## Gabra1, Gamma-aminobutyric acid receptor subunit alpha-1, Rattus norvegicus

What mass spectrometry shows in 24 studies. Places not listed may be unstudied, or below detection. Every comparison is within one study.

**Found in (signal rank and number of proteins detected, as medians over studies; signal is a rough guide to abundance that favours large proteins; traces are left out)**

• medial prefrontal cortex [rank 440 of 4500 (1 study)]
• frontal cortex [rank 1100 of 5800 (2 studies, 690 to 1500)]
• cerebellum molecular layer [rank 1100 of 5100 (1 study)]
• nucleus accumbens [rank 1100 of 5900 (2 studies, 880 to 1400)]
• neocortex [rank 990 of 3300 (1 study)]
• brain [rank 1000 of 3200 (7 studies, 680 to 1700)]
• medial amygdala [rank 1300 of 4500 (1 study)]
• hippocampus [rank 1400 of 4400 (9 studies, middle half 870 to 1500)]
• lateral septum [rank 1300 of 3800 (1 study)]
• cerebellar white matter [rank 1500 of 4900 (1 study)]

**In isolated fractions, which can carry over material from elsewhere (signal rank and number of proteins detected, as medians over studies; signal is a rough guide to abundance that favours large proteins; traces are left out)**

• cortical neurons, cell surface [rank 130 of 830 (1 study)]
• frontal cortex, synaptosomes [rank 440 of 6700 (1 study)]
• hippocampus, synaptoneurosomes [rank 720 of 3800 (1 study)]

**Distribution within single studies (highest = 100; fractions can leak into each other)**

• brain 100

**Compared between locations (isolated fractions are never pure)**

• brain vs liver — Rattus norvegicus — quantified only in brain (n=3)
• liver vs brain — Rattus norvegicus — quantified only in brain (n=8, technical repeats)